**psmb10 Proteasome subunit beta, Danio rerio**

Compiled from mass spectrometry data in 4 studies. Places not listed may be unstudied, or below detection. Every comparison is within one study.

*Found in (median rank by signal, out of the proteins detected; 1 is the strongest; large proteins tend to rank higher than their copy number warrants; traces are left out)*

- gut — #120 of 480 (1 study)
- liver — #2400 of 5200 (1 study)
- sperm — #2600 of 4700 (1 study)

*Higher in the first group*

- zebrafish PAC2 embryonic cell line cultured cells; day 28 (late stationary phase) vs day 4 (early exponential phase): 2.1× (n=3)
- zebrafish PAC2 embryonic cell line cultured cells; day 18 (early stationary phase) vs day 7 (mid-exponential phase): 3× (n=3)